Hex2Cer 18:1;O2/20:0

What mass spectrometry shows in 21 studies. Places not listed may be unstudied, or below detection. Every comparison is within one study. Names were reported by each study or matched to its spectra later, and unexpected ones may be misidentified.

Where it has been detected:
* blood plasma (Homo sapiens)  4 studies
* blood plasma (Mus musculus)  3 studies
* Th17 cells (Homo sapiens)  2 studies
* liver (Mus musculus)  2 studies
* subcutaneous adipose tissue (Homo sapiens)  1 study
* visceral adipose tissue (Homo sapiens)  1 study
* melanoma xenograft tumor (Homo sapiens with Mus musculus)  1 study
* bone (Homo sapiens)  1 study
* stool (Homo sapiens)  1 study
* hippocampus (Homo sapiens)  1 study
* aortic valve (Homo sapiens)  1 study
* feces (Homo sapiens)  1 study
* MIA PaCa-2 cells (Homo sapiens)  1 study
* HT-1080 cells (Homo sapiens)  1 study
* heart (Mus musculus)  1 study

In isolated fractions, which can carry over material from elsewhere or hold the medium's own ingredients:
* heart, mitochondria (Mus musculus)  1 study
* kidney cortex, mitochondria (Rattus norvegicus)  1 study

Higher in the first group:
* calcific vs mildly diseased section — tricuspid aortic valve tissue from female patients with fibro-calcific aortic valve disease — 3.2× (n=6)
* calcific vs mildly diseased section — tricuspid aortic valve tissue from male patients with fibro-calcific aortic valve disease — 2.2× (n=8)

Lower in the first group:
* streptozotocin-induced diabetes (16 weeks) vs non-diabetic vehicle — blood plasma of adult male FVB/NJ mice — 2.6× (n=6)
* dnPI3K transgene (homozygous) vs non-transgenic, males — ventricles of approximately 20-week-old male FVB/N mice — 1.6× (n=7)

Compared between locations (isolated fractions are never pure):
* visceral vs subcutaneous adipose tissue, obese — Homo sapiens — 2.3× higher (n=6)